# Arabidopsis thaliana At1g76060, Uncharacterized protein At1g76060

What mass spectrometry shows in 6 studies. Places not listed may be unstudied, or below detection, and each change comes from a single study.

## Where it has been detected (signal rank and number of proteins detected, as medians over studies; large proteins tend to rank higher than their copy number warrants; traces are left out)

• root  rank 2600 of 7300 (2 studies, 1700 to 3500)
• seedling  rank 3100 of 5600 (2 studies, 2900 to 3200)

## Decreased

• leaves of mature rosette of Arabidopsis thaliana; ciaf1-1 mutant vs wild type Col-0: 2.7x (n=2)
• whole seedlings of Arabidopsis thaliana Col-0 grown 3 days in the dark; 24 h white light vs 0 h (etiolated): 2.9x (n=3)
• whole seedlings of Arabidopsis thaliana Col-0 grown 3 days in the dark; 72 h white light vs 0 h (etiolated): 6.7x (n=3)
• whole seedlings of Arabidopsis thaliana Col-0 grown 3 days in the dark; 96 h white light vs 0 h (etiolated): 7.5x (n=3)

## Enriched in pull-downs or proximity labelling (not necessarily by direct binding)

• streptavidin pull-downs of mitochondria from Arabidopsis thaliana root cell cultures; MTF BirA mitochondrial pull-down vs wild-type control pull-down: 2.4x (n=3)
• mRACE affinity purifications from Arabidopsis thaliana root cultures; mRACE pull-down of MTF-labelled mitochondria vs wild-type negative control, root cultures: 2.5x (n=3)